Title: Proteome of cultured normal human epidermal keratinocytes under DMSO vehicle (rows 1–420 of 2945)

Primary keratinocytes were isolated from human neonatal foreskin epidermis, expanded in keratinocyte growth medium and then given DMSO alone. These cells serve as the vehicle control for treatment with Q-VD-OPh, a broad caspase inhibitor that the study used to block caspase-1 activity downstream of the antiviral ribonuclease RNase L. Whole-cell lysates were analysed by label-free mass spectrometry.

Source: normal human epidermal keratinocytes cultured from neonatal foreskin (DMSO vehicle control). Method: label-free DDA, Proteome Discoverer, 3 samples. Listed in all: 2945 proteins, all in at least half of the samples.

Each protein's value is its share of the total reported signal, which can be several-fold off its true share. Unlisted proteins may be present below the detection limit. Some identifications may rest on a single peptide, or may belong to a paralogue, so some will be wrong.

symbol	description	amount (%)
KRT5	Keratin, type II cytoskeletal 5	13
KRT14	Keratin, type I cytoskeletal 14	12
KRT6A	Keratin, type II cytoskeletal 6A	4.4
ACTB	Actin, cytoplasmic 1	4.2
KRT17	Keratin, type I cytoskeletal 17	2.7
PLEC	Plectin	2.1
ANXA2	Annexin A2	1.7
HSPA5	Endoplasmic reticulum chaperone BiP	1.2
H4C1	Histone H4	1.2
KRT18	Keratin, type I cytoskeletal 18	1
PTMS	Parathymosin	0.98
SLC25A3	Phosphate carrier protein, mitochondrial	0.96
KRT8	Keratin, type II cytoskeletal 8	0.83
KRT16	Keratin, type I cytoskeletal 16	0.8
H2BC21	Histone H2B type 2-E	0.73
HSP90B1	Endoplasmin	0.7
AHNAK	Neuroblast differentiation-associated protein AHNAK	0.69
H2AC20	Histone H2A type 2-C	0.63
LAMA3	HCG1811249, isoform CRA_e	0.61
LMNA	Prelamin-A/C	0.58
CALR	Calreticulin	0.58
VIM	Vimentin	0.56
KRT10	Keratin, type I cytoskeletal 10	0.54
CCT5	T-complex protein 1 subunit epsilon	0.54
CLTC	Clathrin heavy chain	0.54
PFN1	Profilin-1	0.53
H3-3A	Histone H3.3	0.52
P4HB	Protein disulfide-isomerase	0.49
MDH2	Malate dehydrogenase, mitochondrial	0.48
KRT19	Keratin, type I cytoskeletal 19	0.47
HSPD1	60 kDa heat shock protein, mitochondrial	0.46
RAB1A	Ras-related protein Rab-1A	0.46
LAMB3	Laminin subunit beta-3	0.45
TUBB	Tubulin beta chain	0.43
PDIA3	Protein disulfide-isomerase A3	0.43
ACTBL2	Beta-actin-like protein 2	0.42
CTNNA1	Catenin alpha-1	0.38
LAMC2	Laminin subunit gamma-2	0.34
HNRNPA1	Heterogeneous nuclear ribonucleoprotein A1	0.34
ITGB4	Integrin beta-4	0.33
GAPDH	Glyceraldehyde-3-phosphate dehydrogenase	0.33
HSPA6	Heat shock 70 kDa protein 6	0.32
HSPA8	Heat shock cognate 71 kDa protein	0.32
ATP5F1B	ATP synthase F(1) complex subunit beta, mitochondrial	0.3
HYOU1	Hypoxia up-regulated protein 1	0.3
MYH9	Myosin-9	0.29
CCT4	T-complex protein 1 subunit delta	0.29
HSP90AA1	Heat shock protein HSP 90-alpha	0.29
EGLN1	Egl nine homolog 1	0.28
CCDC18	Coiled-coil domain-containing protein 18	0.28
ATP5F1A	ATP synthase F(1) complex subunit alpha, mitochondrial	0.28
PPIB	Peptidyl-prolyl cis-trans isomerase B	0.28
MED6	Mediator of RNA polymerase II transcription subunit 6	0.28
HNRNPA2B1	Heterogeneous nuclear ribonucleoproteins A2/B1	0.27
DSP	Desmoplakin	0.27
NPM1	Nucleophosmin	0.27
ACTN4	Alpha-actinin-4	0.26
PRKDC	DNA-dependent protein kinase catalytic subunit	0.26
PKM	Pyruvate kinase PKM	0.26
SLC25A5	ADP/ATP translocase 2	0.25
FLNB	Filamin-B	0.25
PSMD2	26S proteasome non-ATPase regulatory subunit 2	0.24
EEF1A1	Elongation factor 1-alpha 1	0.24
DNAH6	Dynein axonemal heavy chain 6	0.23
PHB1	Prohibitin 1	0.22
ASNS	Asparagine synthetase [glutamine-hydrolyzing]	0.21
APP	Amyloid-beta precursor protein	0.21
ITGB1	Integrin beta-1	0.21
KRT7	Keratin, type II cytoskeletal 7	0.21
HSPA9	Stress-70 protein, mitochondrial	0.21
GANAB	Neutral alpha-glucosidase AB	0.21
HNRNPU	Heterogeneous nuclear ribonucleoprotein U	0.21
SYNCRIP	Heterogeneous nuclear ribonucleoprotein Q	0.21
NONO	Non-POU domain-containing octamer-binding protein	0.2
CANX	Calnexin	0.2
JUP	Junction plakoglobin	0.2
SLC3A2	4F2 cell-surface antigen heavy chain	0.19
USP17L17	Ubiquitin carboxyl-terminal hydrolase 17-like protein 17	0.19
ITGA2	Integrin alpha-2	0.19
GOT2	Aspartate aminotransferase, mitochondrial	0.19
PDIA4	Protein disulfide-isomerase A4	0.19
TBC1D32	Protein broad-minded	0.19
CCDC112	Coiled-coil domain-containing protein 112	0.18
VDAC1	Non-selective voltage-gated ion channel VDAC1	0.18
LIMA1	LIM domain and actin-binding protein 1	0.17
A0A2R8Y422	Ubiquitin-like domain-containing protein	0.17
ENO1	Alpha-enolase	0.17
RAB7A	Ras-related protein Rab-7a	0.17
KIAA1614	Uncharacterized protein KIAA1614	0.16
FASN	Fatty acid synthase	0.16
CCT2	T-complex protein 1 subunit beta	0.16
SPCS2	Signal peptidase complex subunit 2	0.16
VPS13C	Intermembrane lipid transfer protein VPS13C	0.16
HNRNPC	Heterogeneous nuclear ribonucleoproteins C1/C2	0.15
SPINT2	Kunitz-type protease inhibitor 2	0.15
ECHS1	Enoyl-CoA hydratase, mitochondrial	0.15
HNRNPM	Heterogeneous nuclear ribonucleoprotein M	0.14
VCP	Transitional endoplasmic reticulum ATPase	0.14
ACTN1	Alpha-actinin-1	0.14
CCDC7	Coiled-coil domain-containing protein 7	0.14
H2BC18	Histone H2B type 2-F	0.14
PDIA6	Protein disulfide-isomerase A6	0.13
FLNA	Filamin-A	0.13
LRRC59	Leucine-rich repeat-containing protein 59	0.13
MYOF	Myoferlin	0.13
SNRNP200	U5 small nuclear ribonucleoprotein 200 kDa helicase	0.13
TUBB4B	Tubulin beta-4B chain	0.13
RAB10	Ras-related protein Rab-10	0.12
OAT	Ornithine aminotransferase, mitochondrial	0.12
RTN4	Reticulon-4	0.12
SFPQ	Splicing factor, proline- and glutamine-rich	0.12
SQSTM1	Sequestosome-1	0.12
AHNAK2	Protein AHNAK2	0.12
VDAC2	Voltage-dependent anion-selective channel protein 2	0.12
RPN1	Dolichyl-diphosphooligosaccharide--protein glycosyltransferase subunit 1	0.11
ATP2A2	Sarcoplasmic/endoplasmic reticulum calcium ATPase 2	0.11
IFITM3	Interferon-induced transmembrane protein 3	0.11
DSC3	Desmocollin-3	0.11
DHX9	ATP-dependent RNA helicase A	0.11
UBA52	Ubiquitin-ribosomal protein eL40 fusion protein	0.11
MAN1B1	Endoplasmic reticulum mannosyl-oligosaccharide 1,2-alpha-mannosidase	0.1
TUFM	Elongation factor Tu, mitochondrial	0.1
QARS1	Glutamine--tRNA ligase	0.1
ATP1A1	Sodium/potassium-transporting ATPase subunit alpha-1	0.1
COL17A1	Collagen alpha-1(XVII) chain	0.1
EEF2	Elongation factor 2	0.1
KRT1	Keratin, type II cytoskeletal 1	0.098
THEMIS	Protein THEMIS	0.098
HADHA	Trifunctional enzyme subunit alpha, mitochondrial	0.097
MACROH2A1	Core histone macro-H2A.1	0.097
H1-3	Histone H1.3	0.097
YWHAG	14-3-3 protein gamma	0.096
SQOR	Sulfide:quinone oxidoreductase, mitochondrial	0.093
ACSL3	Fatty acid CoA ligase Acsl3	0.092
THBS1	Thrombospondin-1	0.091
TTN	Titin	0.091
GNAI2	Guanine nucleotide-binding protein G(i) subunit alpha-2	0.09
RPN2	Dolichyl-diphosphooligosaccharide--protein glycosyltransferase subunit 2	0.088
RRBP1	Ribosome-binding protein 1	0.088
TUBA1C	Tubulin alpha chain	0.088
LMAN2	Vesicular integral-membrane protein VIP36	0.086
YWHAZ	14-3-3 protein zeta/delta	0.083
HNRNPH1	Heterogeneous nuclear ribonucleoprotein H	0.08
PRDX3	Thioredoxin-dependent peroxide reductase, mitochondrial	0.08
HMGN2	Non-histone chromosomal protein HMG-17	0.079
SNRNP70	U1 small nuclear ribonucleoprotein 70 kDa	0.079
SERPINH1	Serpin H1	0.079
KRT2	Keratin, type II cytoskeletal 2 epidermal	0.075
ILF3	Interleukin enhancer-binding factor 3	0.074
HNRNPA3	Heterogeneous nuclear ribonucleoprotein A3	0.074
GNB2	Guanine nucleotide-binding protein G(I)/G(S)/G(T) subunit beta-2	0.073
ERO1A	ERO1-like protein alpha	0.073
EGFR	Epidermal growth factor receptor	0.072
HNRNPK	Heterogeneous nuclear ribonucleoprotein K	0.072
CD44	CD44 antigen	0.072
PROCR	Endothelial protein C receptor	0.072
HK1	Hexokinase-1	0.071
LRPPRC	Leucine-rich PPR motif-containing protein, mitochondrial	0.071
PHB2	Prohibitin-2	0.071
TM9SF4	Transmembrane 9 superfamily member	0.071
SND1	Staphylococcal nuclease domain-containing protein 1	0.07
CS	Citrate synthase, mitochondrial	0.069
CKAP4	Cytoskeleton-associated protein 4	0.069
NT5E	5'-nucleotidase	0.069
NCL	Nucleolin	0.068
ACO2	Aconitate hydratase, mitochondrial	0.068
PTBP1	Polypyrimidine tract-binding protein 1	0.068
ITGA3	Integrin alpha-3	0.066
TCP1	T-complex protein 1 subunit alpha	0.066
PPIA	Peptidyl-prolyl cis-trans isomerase A	0.065
ALDOA	Fructose-bisphosphate aldolase A	0.065
IMMT	MICOS complex subunit MIC60	0.065
ANXA1	Annexin A1	0.064
PWP2	Periodic tryptophan protein 2 homolog	0.064
ESYT1	Extended synaptotagmin-1	0.064
HSPA1B	Heat shock 70 kDa protein 1B	0.064
DSG3	Desmoglein-3	0.063
HADHB	Trifunctional enzyme subunit beta, mitochondrial	0.063
H1-5	Histone H1.5	0.062
HNRNPL	Heterogeneous nuclear ribonucleoprotein L	0.061
SHMT2	Serine hydroxymethyltransferase, mitochondrial	0.061
RAB11B	Ras-related protein Rab-11B	0.059
MYO5C	Unconventional myosin-Vc	0.058
ACADVL	Very long-chain specific acyl-CoA dehydrogenase, mitochondrial	0.057
CALU	Calumenin	0.057
BCAP31	B-cell receptor-associated protein 31	0.057
KRT6B	Keratin, type II cytoskeletal 6B	0.056
OGDH	2-oxoglutarate dehydrogenase complex component E1	0.055
LDHA	L-lactate dehydrogenase A chain	0.054
CTNND1	Catenin delta-1	0.054
SDCBP	Syntenin-1	0.054
DDX39B	Spliceosome RNA helicase DDX39B	0.054
FN1	Fibronectin	0.053
LSS	Lanosterol synthase	0.052
PCYOX1	Prenylcysteine oxidase 1	0.052
CAVIN1	Caveolae-associated protein 1	0.052
SF3B1	Splicing factor 3B subunit 1	0.051
GLUD1	Glutamate dehydrogenase 1, mitochondrial	0.051
METAP2	Methionine aminopeptidase 2	0.051
DDOST	Dolichyl-diphosphooligosaccharide--protein glycosyltransferase 48 kDa subunit	0.051
MATR3	Matrin-3	0.051
HSD17B12	Very-long-chain 3-oxoacyl-CoA reductase	0.051
ATP5PB	ATP synthase peripheral stalk subunit b, mitochondrial	0.051
CTSD	Cathepsin D	0.051
CKMT1A	Creatine kinase U-type, mitochondrial	0.051
RPL6	Large ribosomal subunit protein eL6	0.05
RPL4	Large ribosomal subunit protein uL4	0.05
RAB2A	Ras-related protein Rab-2A	0.05
ITGA6	Integrin alpha-6	0.05
SF3B3	Splicing factor 3B subunit 3	0.049
EPHA2	Ephrin type-A receptor 2	0.049
FDFT1	Squalene synthase	0.049
FTL	Ferritin light chain	0.049
FH	Fumarate hydratase, mitochondrial	0.049
HSD17B10	3-hydroxyacyl-CoA dehydrogenase type-2	0.048
HSPE1	10 kDa heat shock protein, mitochondrial	0.048
ILF2	Interleukin enhancer-binding factor 2	0.047
CTNNB1	Catenin beta-1	0.047
STOM	Stomatin	0.047
MYO1B	Unconventional myosin-Ib	0.047
PKP1	Plakophilin-1	0.047
RCC1	Regulator of chromosome condensation	0.047
MSN	Moesin	0.046
HSP90AB1	Heat shock protein HSP 90-beta	0.046
RAP1B	Ras-related protein Rap-1b	0.045
DSG2	Desmoglein-2	0.045
LMNB2	Lamin-B2	0.045
LMNB1	Lamin-B1	0.045
GALNT3	Polypeptide N-acetylgalactosaminyltransferase 3	0.045
CYB5R3	NADH-cytochrome b5 reductase 3	0.045
PDHA1	Pyruvate dehydrogenase E1 component subunit alpha, somatic form, mitochondrial	0.044
ETHE1	Persulfide dioxygenase ETHE1, mitochondrial	0.044
RPL7	Large ribosomal subunit protein uL30	0.044
DDX5	Probable ATP-dependent RNA helicase DDX5	0.044
C1QBP	Complement component 1 Q subcomponent-binding protein, mitochondrial	0.044
PRPF8	Pre-mRNA-processing-splicing factor 8	0.044
OCIAD2	OCIA domain-containing protein 2	0.043
ERP29	Endoplasmic reticulum resident protein 29	0.043
CD9	CD9 antigen	0.043
KRT79	Keratin, type II cytoskeletal 79	0.043
NUP214	Nuclear pore complex protein Nup214	0.043
ATIC	Bifunctional purine biosynthesis protein ATIC	0.043
TRA2A	Transformer-2 protein homolog alpha	0.042
RAB5C	Ras-related protein Rab-5C	0.042
IQGAP1	Ras GTPase-activating-like protein IQGAP1	0.041
LDLR	Low-density lipoprotein receptor	0.041
LAMP1	Lysosome-associated membrane glycoprotein 1	0.041
CFL1	Cofilin-1	0.041
TM9SF3	Transmembrane 9 superfamily member 3	0.041
TSPO	Translocator protein	0.04
RPL7A	Large ribosomal subunit protein eL8	0.04
PSMA6	Proteasome subunit alpha type-6	0.04
CTSB	Cathepsin B	0.04
KRT76	Keratin, type II cytoskeletal 2 oral	0.04
TOR1AIP1	Torsin-1A-interacting protein 1	0.04
DLD	Dihydrolipoyl dehydrogenase, mitochondrial	0.04
GAL3ST4	Galactose-3-O-sulfotransferase 4	0.04
SRSF3	Serine/arginine-rich splicing factor 3	0.04
KTN1	Kinectin	0.04
EIF4A1	Eukaryotic initiation factor 4A-I	0.04
S100A16	Protein S100-A16	0.04
DPYSL5	Dihydropyrimidinase-related protein 5	0.039
UQCRC2	Cytochrome b-c1 complex subunit 2, mitochondrial	0.039
SLC2A1	Solute carrier family 2, facilitated glucose transporter member 1	0.039
PSMB5	Proteasome subunit beta type-5	0.039
HSPB1	Heat shock protein beta-1	0.039
HNRNPD	Heterogeneous nuclear ribonucleoprotein D0	0.038
IGF2R	Cation-independent mannose-6-phosphate receptor	0.038
ATP5PO	ATP synthase peripheral stalk subunit OSCP, mitochondrial	0.038
GNB1	Guanine nucleotide-binding protein G(I)/G(S)/G(T) subunit beta-1	0.038
ETFA	Electron transfer flavoprotein subunit alpha, mitochondrial	0.038
TACSTD2	Tumor-associated calcium signal transducer 2	0.038
VAPA	Vesicle-associated membrane protein-associated protein A	0.038
SERPINB2	Plasminogen activator inhibitor 2	0.038
LAD1	Ladinin-1	0.038
EEA1	Early endosome antigen 1	0.037
TRIM29	Tripartite motif-containing protein 29	0.037
GARS1	Glycine--tRNA ligase	0.037
CD47	Leukocyte surface antigen CD47	0.037
HLA-B	HLA class I histocompatibility antigen, B alpha chain	0.037
CCT8	T-complex protein 1 subunit theta	0.036
TRIM28	Transcription intermediary factor 1-beta	0.036
CAV1	Caveolin-1	0.036
SCARB2	Lysosome membrane protein 2	0.036
STK36	Serine/threonine-protein kinase 36	0.035
EPPK1	Epiplakin	0.035
CDCP1	CUB domain-containing protein 1	0.035
ALDH18A1	Delta-1-pyrroline-5-carboxylate synthase	0.035
FTH1	Ferritin heavy chain	0.034
SCD	Stearoyl-CoA desaturase	0.034
SNRPA1	U2 small nuclear ribonucleoprotein A'	0.034
NME1-NME2	Nucleoside diphosphate kinase	0.034
HLA-A	HLA class I histocompatibility antigen, A alpha chain	0.034
SPTBN1	Spectrin beta chain, non-erythrocytic 1	0.033
RPLP0	Large ribosomal subunit protein uL10	0.033
ACSL4	Long-chain-fatty-acid--CoA ligase 4	0.033
RPL10A	Large ribosomal subunit protein uL1	0.033
CCT3	T-complex protein 1 subunit gamma	0.033
HSD17B4	Peroxisomal multifunctional enzyme type 2	0.033
MOGS	Mannosyl-oligosaccharide glucosidase	0.033
H1-0	Histone H1.0	0.033
ARF3	ADP-ribosylation factor 3	0.033
KPNB1	Importin subunit beta-1	0.032
SRPRA	Signal recognition particle receptor subunit alpha	0.032
TMED10	Transmembrane emp24 domain-containing protein 10	0.032
RAB14	Ras-related protein Rab-14	0.032
PRDX1	Peroxiredoxin-1	0.032
KRT77	Keratin, type II cytoskeletal 1b	0.031
CCT7	T-complex protein 1 subunit eta	0.031
KRT15	Keratin, type I cytoskeletal 15	0.031
RBMX	RNA-binding motif protein, X chromosome	0.031
IARS2	Isoleucine--tRNA ligase, mitochondrial	0.031
ACLY	ATP-citrate synthase	0.031
ATAD3B	ATPase family AAA domain-containing protein 3B	0.031
ELAVL1	ELAV-like protein 1	0.031
EEF1G	Elongation factor 1-gamma	0.031
MGST1	Microsomal glutathione S-transferase 1	0.031
ACTR3	Actin-related protein 3	0.031
XRCC6	X-ray repair cross-complementing protein 6	0.031
PRKCSH	Glucosidase 2 subunit beta	0.03
HNRNPH3	Heterogeneous nuclear ribonucleoprotein H3	0.03
PPIF	Peptidyl-prolyl cis-trans isomerase F, mitochondrial	0.03
SRRM2	Serine/arginine repetitive matrix protein 2	0.03
RRP12	RRP12-like protein	0.03
DLST	Dihydrolipoyllysine-residue succinyltransferase component of 2-oxoglutarate dehydrogenase complex, mitochondrial	0.03
MTDH	Protein LYRIC	0.03
RAB6A	Ras-related protein Rab-6A	0.03
MANF	Mesencephalic astrocyte-derived neurotrophic factor	0.03
SLC38A2	Sodium-coupled neutral amino acid symporter 2	0.03
CD63	Tetraspanin	0.03
SSR4	Translocon-associated protein subunit delta	0.03
MMP14	Matrix metalloproteinase-14	0.029
ARF4	ADP-ribosylation factor 4	0.029
RAB18	Ras-related protein Rab-18	0.029
TXNDC5	Thioredoxin domain-containing protein 5	0.029
HMOX2	Heme oxygenase 2	0.029
ATP6V1B2	V-type proton ATPase subunit B, brain isoform	0.029
CAPZB	F-actin-capping protein subunit beta	0.029
GSTP1	Glutathione S-transferase P	0.029
TMED9	Transmembrane emp24 domain-containing protein 9	0.029
RPL3	Large ribosomal subunit protein uL3	0.029
EIF4A3	Eukaryotic initiation factor 4A-III	0.029
CDH1	Cadherin-1	0.028
TRAP1	Heat shock protein 75 kDa, mitochondrial	0.028
ITGA5	Integrin alpha-5	0.028
CORO1C	Coronin-1C	0.028
RPL18	60S ribosomal protein L18	0.028
VDAC3	Non-selective voltage-gated ion channel VDAC3	0.028
RPS3	Small ribosomal subunit protein uS3	0.028
CYB5R1	NADH-cytochrome b5 reductase 1	0.028
PRPF19	Pre-mRNA-processing factor 19	0.028
LDHB	L-lactate dehydrogenase B chain	0.028
ANO6	Anoctamin-6	0.028
SLC7A5	Large neutral amino acids transporter small subunit 1	0.028
SNRPD2	Small nuclear ribonucleoprotein Sm D2	0.028
PPL	Periplakin	0.028
PSMD1	26S proteasome non-ATPase regulatory subunit 1	0.028
SRSF1	Serine/arginine-rich-splicing factor 1	0.027
SPTAN1	Spectrin alpha chain, non-erythrocytic 1	0.027
CCT6A	T-complex protein 1 subunit zeta	0.027
SERPINB5	Serpin B5	0.027
ACOT7	Cytosolic acyl coenzyme A thioester hydrolase	0.027
EZR	Ezrin	0.027
SSBP1	Single-stranded DNA-binding protein, mitochondrial	0.027
ATL3	Atlastin-3	0.027
RPL13	Large ribosomal subunit protein eL13	0.026
ACTR2	Actin-related protein 2	0.026
CTTN	Src substrate cortactin	0.026
GLS	Glutaminase kidney isoform, mitochondrial	0.026
TMCO3	Transmembrane and coiled-coil domain-containing protein 3	0.026
LMAN1	Protein ERGIC-53	0.026
FBL	rRNA 2'-O-methyltransferase fibrillarin	0.026
RPL8	Large ribosomal subunit protein uL2	0.026
PSMC6	26S proteasome regulatory subunit 10B	0.026
G6PD	Glucose-6-phosphate 1-dehydrogenase	0.026
RPL23	Large ribosomal subunit protein uL14	0.026
B2M	Beta-2-microglobulin	0.026
LGALS7	Galectin-7	0.025
SLC25A6	ADP/ATP translocase 3	0.025
SLC25A24	Mitochondrial adenyl nucleotide antiporter SLC25A24	0.025
RALY	RNA-binding protein Raly	0.025
RPL12	Large ribosomal subunit protein uL11	0.025
DDX21	Nucleolar RNA helicase 2	0.025
ARPC2	Actin-related protein 2/3 complex subunit 2	0.025
ERP44	Endoplasmic reticulum resident protein 44	0.025
BAZ1A	Bromodomain adjacent to zinc finger domain protein 1A	0.025
NSDHL	Sterol-4-alpha-carboxylate 3-dehydrogenase, decarboxylating	0.025
P4HA2	Prolyl 4-hydroxylase subunit alpha-2	0.024
ATP1B3	Sodium/potassium-transporting ATPase subunit beta-3	0.024
ATP5F1C	ATP synthase F(1) complex subunit gamma, mitochondrial	0.024
SFN	14-3-3 protein sigma	0.024
PPP1CA	Serine/threonine-protein phosphatase PP1-alpha catalytic subunit	0.024
SLC1A5	Neutral amino acid transporter B(0)	0.024
UGGT1	UDP-glucose:glycoprotein glucosyltransferase 1	0.024
PLS3	Plastin-3	0.024
WDR1	WD repeat-containing protein 1	0.024
RRAS2	Ras-related protein R-Ras2	0.023
GPD2	Glycerol-3-phosphate dehydrogenase, mitochondrial	0.023
SRSF9	Serine/arginine-rich splicing factor 9	0.023
RPL5	Large ribosomal subunit protein uL18	0.023
ARL8B	ADP-ribosylation factor-like protein 8B	0.023
PTPN1	Tyrosine-protein phosphatase non-receptor type 1	0.023
RAC2	Ras-related C3 botulinum toxin substrate 2	0.023
LETM1	Mitochondrial proton/calcium exchanger protein	0.023
TAP1	Antigen peptide transporter 1	0.023
SEC61A1	Protein transport protein Sec61 subunit alpha isoform 1	0.023
PGAM1	Phosphoglycerate mutase 1	0.023
SNRPB	Small nuclear ribonucleoprotein-associated proteins B and B'	0.023
TNPO1	Transportin-1	0.023
MRPS22	Small ribosomal subunit protein mS22	0.022
MGST3	Glutathione S-transferase 3, mitochondrial	0.022
TKT	Transketolase	0.022
RPL14	Large ribosomal subunit protein eL14	0.022
PGK1	Phosphoglycerate kinase 1	0.022
AP2B1	AP-2 complex subunit beta	0.022
PSMD12	26S proteasome non-ATPase regulatory subunit 12	0.022
RPS2	Small ribosomal subunit protein uS5	0.022
TLN1	Talin-1	0.022
APLP2	Amyloid beta precursor like protein 2	0.022
ARPC4	Actin-related protein 2/3 complex subunit 4	0.022

Keratins 5 and 14, the hallmark pair of basal epidermal keratinocytes, sit at the top, together with keratins 6A, 16 and 17, which are typical of proliferating keratinocytes in culture and of wound-activated epidermis. Basement-membrane and hemidesmosome components that basal keratinocytes make themselves are also prominent: the three laminin-332 chains (LAMA3, LAMB3, LAMC2), integrin beta-4 and plectin. Keratin 10, an early marker of differentiation, is present at a much lower level than the basal keratins, as expected for undifferentiated cultured cells. Values are each protein's share of the total measured protein signal, not absolute amounts.